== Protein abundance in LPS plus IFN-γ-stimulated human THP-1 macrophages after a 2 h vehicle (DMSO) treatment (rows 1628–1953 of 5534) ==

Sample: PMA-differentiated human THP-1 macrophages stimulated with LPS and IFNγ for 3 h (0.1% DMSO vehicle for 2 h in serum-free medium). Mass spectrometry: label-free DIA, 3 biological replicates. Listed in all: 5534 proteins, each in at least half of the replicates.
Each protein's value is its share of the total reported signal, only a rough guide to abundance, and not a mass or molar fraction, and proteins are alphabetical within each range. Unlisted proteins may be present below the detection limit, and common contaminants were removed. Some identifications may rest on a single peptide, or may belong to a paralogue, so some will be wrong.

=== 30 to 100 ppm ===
* AAK1 – AP2-associated protein kinase 1 [Q2M2I8]
* ABCD3 – ATP-binding cassette sub-family D member 3 [P28288]
* ABHD16A – Phosphatidylserine lipase ABHD16A [O95870]
* ACAA1 – 3-ketoacyl-CoA thiolase, peroxisomal [P09110]
* ACBD3 – Golgi resident protein GCP60 [Q9H3P7]
* ACBD5 – Acyl-CoA-binding domain-containing protein 5 [Q5T8D3]
* ACOT9 – Acyl-coenzyme A thioesterase 9, mitochondrial [Q9Y305]
* ACP3 – Prostatic acid phosphatase [P15309]
* ACSL3 – Fatty acid CoA ligase Acsl3 [O95573]
* ADGRE5 – Adhesion G protein-coupled receptor E5 [P48960]
* ADISSP – Adipose-secreted signaling protein [Q9GZN8]
* ADPRS – ADP-ribosylhydrolase ARH3 [Q9NX46]
* AGFG1 – Arf-GAP domain and FG repeat-containing protein 1 [P52594]
* AGT – Angiotensinogen [P01019]
* ALDH18A1 – Delta-1-pyrroline-5-carboxylate synthase [P54886]
* AMPD2 – AMP deaminase 2 [Q01433]
* AP3M1 – AP-3 complex subunit mu-1 [Q9Y2T2]
* AP3S1 – AP-3 complex subunit sigma-1 [Q92572]
* APBB1IP – Amyloid beta A4 precursor protein-binding family B member 1-interacting protein [Q7Z5R6]
* APOBEC3C – DNA dC->dU-editing enzyme APOBEC-3C [Q9NRW3]
* APOL2 – Apolipoprotein L2 [Q9BQE5]
* APPL1 – DCC-interacting protein 13-alpha [Q9UKG1]
* ARF6 – ADP-ribosylation factor 6 [P62330]
* ARHGAP17 – Rho GTPase-activating protein 17 [Q68EM7]
* ARHGAP26 – Rho GTPase-activating protein 26 [Q9UNA1]
* ARL6IP1 – ADP-ribosylation factor-like protein 6-interacting protein 1 [Q15041]
* ARPC1A – Actin-related protein 2/3 complex subunit 1A [Q92747]
* ARPP19 – cAMP-regulated phosphoprotein 19 [P56211]
* ASF1A – Histone chaperone ASF1A [Q9Y294]
* ASPSCR1 – Tether containing UBX domain for GLUT4 [Q9BZE9]
* ATG5 – Autophagy protein 5 [Q9H1Y0]
* ATP13A1 – Endoplasmic reticulum transmembrane helix translocase [Q9HD20]
* ATP2B3 – Plasma membrane calcium-transporting ATPase 3 [Q16720]
* ATP5MK – ATP synthase F(0) complex subunit k, mitochondrial [Q96IX5]
* ATP6AP1 – V-type proton ATPase subunit S1 [Q15904]
* ATP6AP2 – Renin receptor [O75787]
* ATRX – Transcriptional regulator ATRX [P46100]
* ATXN10 – Ataxin-10 [Q9UBB4]
* BAZ1B – Tyrosine-protein kinase BAZ1B [Q9UIG0]
* BCAT1 – Branched-chain-amino-acid aminotransferase, cytosolic [P54687]
* BRCC3 – Lys-63-specific deubiquitinase BRCC36 [P46736]
* C2 – Complement C2 [P06681]
* C5AR1 – C5a anaphylatoxin chemotactic receptor 1 [P21730]
* CAD – Multifunctional protein CAD [P27708]
* CARS1 – Cysteine--tRNA ligase, cytoplasmic [P49589]
* CASP8AP2 – CASP8-associated protein 2 [Q9UKL3]
* CBR3 – Carbonyl reductase [NADPH] 3 [O75828]
* CC2D1B – Coiled-coil and C2 domain-containing protein 1B [Q5T0F9]
* CCDC86 – Coiled-coil domain-containing protein 86 [Q9H6F5]
* CD109 – CD109 antigen [Q6YHK3]
* CD38 – ADP-ribosyl cyclase/cyclic ADP-ribose hydrolase 1 [P28907]
* CD58 – Lymphocyte function-associated antigen 3 [P19256]
* CD74 – HLA class II histocompatibility antigen gamma chain [P04233]
* CDC20 – Cell division cycle protein 20 homolog [Q12834]
* CDK5 – Cyclin-dependent kinase 5 [Q00535]
* CDKN2AIP – CDKN2A-interacting protein [Q9NXV6]
* CEP131 – Centrosomal protein of 131 kDa [Q9UPN4]
* CHCHD4 – Mitochondrial intermembrane space import and assembly protein 40 [Q8N4Q1]
* CHD4 – Chromodomain-helicase-DNA-binding protein 4 [Q14839]
* CHMP1A – Charged multivesicular body protein 1a [Q9HD42]
* CHST11 – Carbohydrate sulfotransferase 11 [Q9NPF2]
* CLASRP – CLK4-associating serine/arginine rich protein [Q8N2M8]
* CNBP – CCHC-type zinc finger nucleic acid binding protein [P62633]
* CNOT3 – CCR4-NOT transcription complex subunit 3 [O75175]
* CNOT9 – CCR4-NOT transcription complex subunit 9 [Q92600]
* COPS6 – COP9 signalosome complex subunit 6 [Q7L5N1]
* COPS7B – COP9 signalosome complex subunit 7b [Q9H9Q2]
* COQ9 – Ubiquinone biosynthesis protein COQ9, mitochondrial [O75208]
* COX6A1 – Cytochrome c oxidase subunit 6A1, mitochondrial [P12074]
* CRABP1 – Cellular retinoic acid-binding protein 1 [P29762]
* CTBP1 – C-terminal-binding protein 1 [Q13363]
* CUTA – Protein CutA [O60888]
* CWC15 – Spliceosome-associated protein CWC15 homolog [Q9P013]
* CYP27A1 – Sterol 26-hydroxylase, mitochondrial [Q02318]
* DBT – Lipoamide acyltransferase component of branched-chain alpha-keto acid dehydrogenase complex, mitochondrial [P11182]
* DCAF8 – DDB1- and CUL4-associated factor 8 [Q5TAQ9]
* DCTN3 – Dynactin subunit 3 [O75935]
* DCUN1D1 – DCN1-like protein 1 [Q96GG9]
* DCXR – L-xylulose reductase [Q7Z4W1]
* DDX24 – ATP-dependent RNA helicase DDX24 [Q9GZR7]
* DDX3Y – ATP-dependent RNA helicase DDX3Y [O15523]
* DGLUCY – D-glutamate cyclase, mitochondrial [Q7Z3D6]
* DHRS4 – Dehydrogenase/reductase SDR family member 4 [Q9BTZ2]
* DHRS7 – Dehydrogenase/reductase SDR family member 7 [Q9Y394]
* DIAPH3 – Protein diaphanous homolog 3 [Q9NSV4]
* DNAJB1 – DnaJ homolog subfamily B member 1 [P25685]
* DNAJC10 – DnaJ homolog subfamily C member 10 [Q8IXB1]
* DNAJC11 – DnaJ homolog subfamily C member 11 [Q9NVH1]
* DNAJC19 – Mitochondrial import inner membrane translocase subunit TIM14 [Q96DA6]
* DNMT1 – DNA (cytosine-5)-methyltransferase 1 [P26358]
* DOK2 – Docking protein 2 [O60496]
* DPP9 – Dipeptidyl peptidase 9 [Q86TI2]
* DTX3L – E3 ubiquitin-protein ligase DTX3L [Q8TDB6]
* ECPAS – Proteasome adapter and scaffold protein ECM29 [Q5VYK3]
* EEA1 – Early endosome antigen 1 [Q15075]
* EEF1E1 – Eukaryotic translation elongation factor 1 epsilon-1 [O43324]
* EIF2B2 – Translation initiation factor eIF2B subunit beta [P49770]
* EIF2B5 – Translation initiation factor eIF2B subunit epsilon [Q13144]
* EMC1 – ER membrane protein complex subunit 1 [Q8N766]
* EMILIN2 – EMILIN-2 [Q9BXX0]
* EML2 – Echinoderm microtubule-associated protein-like 2 [O95834]
* ENG – Endoglin [P17813]
* EP300 – Histone acetyltransferase p300 [Q09472]
* ERAL1 – GTPase Era, mitochondrial [O75616]
* ERI1 – 3'-5' exoribonuclease 1 [Q8IV48]
* ERLIN1 – Erlin-1 [O75477]
* FAHD2A – Oxaloacetate tautomerase FAHD2A, mitochondrial [Q96GK7]
* FAM107B – Protein FAM107B [Q9H098]
* FAM3C – Protein FAM3C [Q92520]
* FAM98B – Protein FAM98B [Q52LJ0]
* FBP1 – Fructose-1,6-bisphosphatase 1 [P09467]
* FCGR1A – High affinity immunoglobulin gamma Fc receptor I [P12314]
* FDFT1 – Squalene synthase [P37268]
* FLII – Protein flightless-1 homolog [Q13045]
* FN1 – Fibronectin [P02751]
* FN3KRP – Ketosamine-3-kinase [Q9HA64]
* GADD45GIP1 – Large ribosomal subunit protein mL64 [Q8TAE8]
* GAMT – Guanidinoacetate N-methyltransferase [Q14353]
* GGPS1 – Geranylgeranyl pyrophosphate synthase [O95749]
* GID8 – Glucose-induced degradation protein 8 homolog [Q9NWU2]
* GIT2 – ARF GTPase-activating protein GIT2 [Q14161]
* GLA – Alpha-galactosidase A [P06280]
* GLB1 – Beta-galactosidase [P16278]
* GNB2 – Guanine nucleotide-binding protein G(I)/G(S)/G(T) subunit beta-2 [P62879]
* GOLGA2 – Golgin subfamily A member 2 [Q08379]
* GOLPH3 – Golgi phosphoprotein 3 [Q9H4A6]
* GON7 – EKC/KEOPS complex subunit GON7 [Q9BXV9]
* GPA33 – Cell surface A33 antigen [Q99795]
* GPAA1 – GPI-anchor transamidase component GPAA1 [O43292]
* GSS – Glutathione synthetase [P48637]
* GUK1 – Guanylate kinase [Q16774]
* GUSB – Beta-glucuronidase [P08236]
* GYPC – Glycophorin-C [P04921]
* GYS1 – Glycogen [starch] synthase, muscle [P13807]
* H6PD – GDH/6PGL endoplasmic bifunctional protein [O95479]
* HARS2 – Histidine--tRNA ligase, mitochondrial [P49590]
* HDHD2 – Haloacid dehalogenase-like hydrolase domain-containing protein 2 [Q9H0R4]
* HINT3 – Adenosine 5'-monophosphoramidase HINT3 [Q9NQE9]
* HS2ST1 – Heparan sulfate 2-O-sulfotransferase 1 [Q7LGA3]
* HVCN1 – Voltage-gated hydrogen channel 1 [Q96D96]
* IMPDH1 – Inosine-5'-monophosphate dehydrogenase 1 [P20839]
* INIP – SOSS complex subunit C [Q9NRY2]
* INPPL1 – Phosphatidylinositol 3,4,5-trisphosphate 5-phosphatase 2 [O15357]
* INTS1 – Integrator complex subunit 1 [Q8N201]
* INTS4 – Integrator complex subunit 4 [Q96HW7]
* IRF8 – Interferon regulatory factor 8 [Q02556]
* ISG20 – Interferon-stimulated gene 20 kDa protein [Q96AZ6]
* ISOC1 – Isochorismatase domain-containing protein 1 [Q96CN7]
* ITGA4 – Integrin alpha-4 [P13612]
* ITGA5 – Integrin alpha-5 [P08648]
* IWS1 – Protein IWS1 homolog [Q96ST2]
* KPNA1 – Importin subunit alpha-5 [P52294]
* KRR1 – KRR1 small subunit processome component homolog [Q13601]
* KYAT3 – Kynurenine--oxoglutarate transaminase 3 [Q6YP21]
* LCP2 – Lymphocyte cytosolic protein 2 [Q13094]
* LLPH – Protein LLP homolog [Q9BRT6]
* LMAN2L – VIP36-like protein [Q9H0V9]
* LMBRD2 – G-protein coupled receptor-associated protein LMBRD2 [Q68DH5]
* LNPK – Endoplasmic reticulum junction formation protein lunapark [Q9C0E8]
* LPP – Lipoma-preferred partner [Q93052]
* LYAR – Cell growth-regulating nucleolar protein [Q9NX58]
* LZIC – Protein LZIC [Q8WZA0]
* MAGOHB – Protein mago nashi homolog 2 [Q96A72]
* MAP4K4 – Mitogen-activated protein kinase kinase kinase kinase 4 [O95819]
* MAPKAPK2 – MAP kinase-activated protein kinase 2 [P49137]
* ME1 – NADP-dependent malic enzyme [P48163]
* MIA3 – Transport and Golgi organization protein 1 homolog [Q5JRA6]
* MPV17 – Mitochondrial inner membrane protein Mpv17 [P39210]
* MRPL17 – Large ribosomal subunit protein bL17m [Q9NRX2]
* MRPL19 – Large ribosomal subunit protein bL19m [P49406]
* MRPL41 – Large ribosomal subunit protein mL41 [Q8IXM3]
* MRPL50 – Large ribosomal subunit protein mL50 [Q8N5N7]
* MRPL57 – Large ribosomal subunit protein mL63 [Q9BQC6]
* MSRA – Mitochondrial peptide methionine sulfoxide reductase [Q9UJ68]
* MT-CO2 – Cytochrome c oxidase subunit 2 [P00403]
* MTA2 – Metastasis-associated protein MTA2 [O94776]
* MTCH1 – Mitochondrial carrier homolog 1 [Q9NZJ7]
* MTRES1 – Mitochondrial transcription rescue factor 1 [Q9P0P8]
* MTREX – Exosome RNA helicase MTR4 [P42285]
* MTX1 – Metaxin-1 [Q13505]
* MYO1G – Unconventional myosin-Ig [B0I1T2]
* NCEH1 – Neutral cholesterol ester hydrolase 1 [Q6PIU2]
* NDUFA2 – NADH dehydrogenase [ubiquinone] 1 alpha subcomplex subunit 2 [O43678]
* NDUFA6 – NADH dehydrogenase [ubiquinone] 1 alpha subcomplex subunit 6 [P56556]
* NDUFB3 – NADH dehydrogenase [ubiquinone] 1 beta subcomplex subunit 3 [O43676]
* NDUFC2 – NADH dehydrogenase [ubiquinone] 1 subunit C2 [O95298]
* NDUFS3 – NADH dehydrogenase [ubiquinone] iron-sulfur protein 3, mitochondrial [O75489]
* NDUFV1 – NADH dehydrogenase [ubiquinone] flavoprotein 1, mitochondrial [P49821]
* NEK9 – Serine/threonine-protein kinase Nek9 [Q8TD19]
* NFS1 – Cysteine desulfurase [Q9Y697]
* NIPSNAP2 – Protein NipSnap homolog 2 [O75323]
* NIT2 – Omega-amidase NIT2 [Q9NQR4]
* NOLC1 – Nucleolar and coiled-body phosphoprotein 1 [Q14978]
* NOP16 – Nucleolar protein 16 [Q9Y3C1]
* NPTN – Neuroplastin [Q9Y639]
* NSDHL – Sterol-4-alpha-carboxylate 3-dehydrogenase, decarboxylating [Q15738]
* NT5E – 5'-nucleotidase [P21589]
* NUP133 – Nuclear pore complex protein Nup133 [Q8WUM0]
* NUP205 – Nuclear pore complex protein Nup205 [Q92621]
* NUP214 – Nuclear pore complex protein Nup214 [P35658]
* NUP35 – Nucleoporin NUP35 [Q8NFH5]
* NUP54 – Nucleoporin p54 [Q7Z3B4]
* NXF1 – Nuclear RNA export factor 1 [Q9UBU9]
* OASL – 2'-5'-oligoadenylate synthase-like protein [Q15646]
* OSGEP – tRNA N6-adenosine threonylcarbamoyltransferase [Q9NPF4]
* OSTC – Oligosaccharyltransferase complex subunit OSTC [Q9NRP0]
* OXCT1 – Succinyl-CoA:3-ketoacid coenzyme A transferase 1, mitochondrial [P55809]
* P2RX4 – P2X purinoceptor 4 [Q99571]
* PARP2 – Poly [ADP-ribose] polymerase 2 [Q9UGN5]
* PASK – PAS domain-containing serine/threonine-protein kinase [Q96RG2]
* PCCB – Propionyl-CoA carboxylase beta chain, mitochondrial [P05166]
* PCYOX1L – Prenylcysteine oxidase 1-like [Q8NBM8]
* PCYT1A – Choline-phosphate cytidylyltransferase A [P49585]
* PDIA5 – Protein disulfide-isomerase A5 [Q14554]
* PDS5B – Sister chromatid cohesion protein PDS5 homolog B [Q9NTI5]
* PEX14 – Peroxisomal membrane protein PEX14 [O75381]
* PGRMC2 – Membrane-associated progesterone receptor component 2 [O15173]
* PIK3C3 – Phosphatidylinositol 3-kinase catalytic subunit type 3 [Q8NEB9]
* PITHD1 – PITH domain-containing protein 1 [Q9GZP4]
* PITPNA – Phosphatidylinositol transfer protein alpha isoform [Q00169]
* PLA2G4A – Cytosolic phospholipase A2 [P47712]
* PLAA – Phospholipase A-2-activating protein [Q9Y263]
* PLXNB2 – Plexin-B2 [O15031]
* POLDIP3 – Polymerase delta-interacting protein 3 [Q9BY77]
* POLR2E – DNA-directed RNA polymerases I, II, and III subunit RPABC1 [P19388]
* PPIC – Peptidyl-prolyl cis-trans isomerase C [P45877]
* PPIL3 – Peptidyl-prolyl cis-trans isomerase-like 3 [Q9H2H8]
* PPP2R5D – Serine/threonine-protein phosphatase 2A 56 kDa regulatory subunit delta isoform [Q14738]
* PPP5C – Serine/threonine-protein phosphatase 5 [P53041]
* PRAM1 – PML-RARA-regulated adapter molecule 1 [Q96QH2]
* PREB – Guanine nucleotide-exchange factor SEC12 [Q9HCU5]
* PRPF38B – Pre-mRNA-splicing factor 38B [Q5VTL8]
* PTGR1 – Prostaglandin reductase 1 [Q14914]
* PTK2B – Protein-tyrosine kinase 2-beta [Q14289]
* PTPN11 – Tyrosine-protein phosphatase non-receptor type 11 [Q06124]
* RAB11FIP5 – Rab11 family-interacting protein 5 [Q9BXF6]
* RAB3GAP2 – Rab3 GTPase-activating protein non-catalytic subunit [Q9H2M9]
* RAB5A – Ras-related protein Rab-5A [P20339]
* RAB9A – Ras-related protein Rab-9A [P51151]
* RAD50 – DNA repair protein RAD50 [Q92878]
* RALA – Ras-related protein Ral-A [P11233]
* RBBP5 – Retinoblastoma-binding protein 5 [Q15291]
* RBM22 – Pre-mRNA-splicing factor RBM22 [Q9NW64]
* RBMS1 – RNA-binding motif, single-stranded-interacting protein 1 [P29558]
* RCC1L – RCC1-like G exchanging factor-like protein [Q96I51]
* RELA – Transcription factor p65 [Q04206]
* RIDA – 2-iminobutanoate/2-iminopropanoate deaminase [P52758]
* RMDN3 – Regulator of microtubule dynamics protein 3 [Q96TC7]
* RNASEH2A – Ribonuclease H2 subunit A [O75792]
* RNF181 – E3 ubiquitin-protein ligase RNF181 [Q9P0P0]
* RNF213 – E3 ubiquitin-protein ligase RNF213 [Q63HN8]
* RPAP3 – RNA polymerase II-associated protein 3 [Q9H6T3]
* RRAGB/RRAGA – Ras-related GTP-binding protein B [Q5VZM2]
* RRM1 – Ribonucleoside-diphosphate reductase large subunit [P23921]
* RUFY1 – RUN and FYVE domain-containing protein 1 [Q96T51]
* S100P – Protein S100-P [P25815]
* SART1 – U4/U6.U5 tri-snRNP-associated protein 1 [O43290]
* SBDS – Ribosome maturation protein SBDS [Q9Y3A5]
* SCPEP1 – Retinoid-inducible serine carboxypeptidase [Q9HB40]
* SDHB – Succinate dehydrogenase [ubiquinone] iron-sulfur subunit, mitochondrial [P21912]
* SEH1L – Nucleoporin SEH1 [Q96EE3]
* SEPTIN6 – Septin-6 [Q14141]
* SFXN3 – Sideroflexin-3 [Q9BWM7]
* SGTB – Small glutamine-rich tetratricopeptide repeat-containing protein beta [Q96EQ0]
* SKAP2 – Src kinase-associated phosphoprotein 2 [O75563]
* SKIC8 – Superkiller complex protein 8 [Q9GZS3]
* SLAIN2 – SLAIN motif-containing protein 2 [Q9P270]
* SLC30A1 – Proton-coupled zinc antiporter SLC30A1 [Q9Y6M5]
* SLC35A4 – SLC35A4 upstream open reading frame protein [L0R6Q1]
* SLC44A1 – Choline transporter-like protein 1 [Q8WWI5]
* SLC7A5 – Large neutral amino acids transporter small subunit 1 [Q01650]
* SMARCC1 – SWI/SNF complex subunit SMARCC1 [Q92922]
* SMARCC2 – SWI/SNF complex subunit SMARCC2 [Q8TAQ2]
* SMARCD2 – SWI/SNF-related matrix-associated actin-dependent regulator of chromatin subfamily D member 2 [Q92925]
* SMARCE1 – SWI/SNF-related matrix-associated actin-dependent regulator of chromatin subfamily E member 1 [Q969G3]
* SMC4 – Structural maintenance of chromosomes protein 4 [Q9NTJ3]
* SMNDC1 – Survival of motor neuron-related-splicing factor 30 [O75940]
* SMS – Spermine synthase [P52788]
* SNAP29 – Synaptosomal-associated protein 29 [O95721]
* SNTB1 – Beta-1-syntrophin [Q13884]
* SNW1 – SNW domain-containing protein 1 [Q13573]
* SNX1 – Sorting nexin-1 [Q13596]
* SNX14 – Sorting nexin-14 [Q9Y5W7]
* SNX8 – Sorting nexin-8 [Q9Y5X2]
* SPATS2L – SPATS2-like protein [Q9NUQ6]
* SPP1 – Osteopontin [P10451]
* SRGAP2 – SLIT-ROBO Rho GTPase-activating protein 2 [O75044]
* SRPK2 – SRSF protein kinase 2 [P78362]
* STAT3 – Signal transducer and activator of transcription 3 [P40763]
* TARS2 – Threonine--tRNA ligase, mitochondrial [Q9BW92]
* TATDN1 – Deoxyribonuclease TATDN1 [Q6P1N9]
* TBC1D9B – TBC1 domain family member 9B [Q66K14]
* TCEAL3 – Transcription elongation factor A protein-like 3 [Q969E4]
* TFAM – Transcription factor A, mitochondrial [Q00059]
* THUMPD1 – THUMP domain-containing protein 1 [Q9NXG2]
* TIMM50 – Mitochondrial import inner membrane translocase subunit TIM50 [Q3ZCQ8]
* TIMMDC1 – Complex I assembly factor TIMMDC1, mitochondrial [Q9NPL8]
* TM9SF3 – Transmembrane 9 superfamily member 3 [Q9HD45]
* TMX2 – Thioredoxin-related transmembrane protein 2 [Q9Y320]
* TOR1AIP2 – Torsin-1A-interacting protein 2 [Q8NFQ8]
* TPD52 – Tumor protein D52 [P55327]
* TRAPPC3 – Trafficking protein particle complex subunit 3 [O43617]
* TST – Thiosulfate sulfurtransferase [Q16762]
* TTC13 – Tetratricopeptide repeat protein 13 [Q8NBP0]
* TXNRD2 – Thioredoxin reductase 2, mitochondrial [Q9NNW7]
* U2SURP – U2 snRNP-associated SURP motif-containing protein [O15042]
* UAP1L1 – UDP-N-acetylhexosamine pyrophosphorylase-like protein 1 [Q3KQV9]
* UBE2E3 – Ubiquitin-conjugating enzyme E2 E3 [Q969T4]
* UBE2G2 – Ubiquitin-conjugating enzyme E2 G2 [P60604]
* UBQLN1 – Ubiquilin-1 [Q9UMX0]
* UNC45A – Protein unc-45 homolog A [Q9H3U1]
* USP10 – Ubiquitin carboxyl-terminal hydrolase 10 [Q14694]
* VPS13C – Intermembrane lipid transfer protein VPS13C [Q709C8]
* VPS26A – Vacuolar protein sorting-associated protein 26A [O75436]
* VPS28 – Vacuolar protein sorting-associated protein 28 homolog [Q9UK41]
* VPS41 – Vacuolar protein sorting-associated protein 41 homolog [P49754]
* WBP11 – WW domain-binding protein 11 [Q9Y2W2]
* WDFY4 – WD repeat- and FYVE domain-containing protein 4 [Q6ZS81]
* WDR26 – WD repeat-containing protein 26 [Q9H7D7]
* WDR5 – WD repeat-containing protein 5 [P61964]
* WDR82 – WD repeat-containing protein 82 [Q6UXN9]
* WIPF1 – WAS/WASL-interacting protein family member 1 [O43516]
* XPO7 – Exportin-7 [Q9UIA9]
* YTHDF3 – YTH domain-containing family protein 3 [Q7Z739]
* YY1 – Transcriptional repressor protein YY1 [P25490]
* ZC3H14 – Zinc finger CCCH domain-containing protein 14 [Q6PJT7]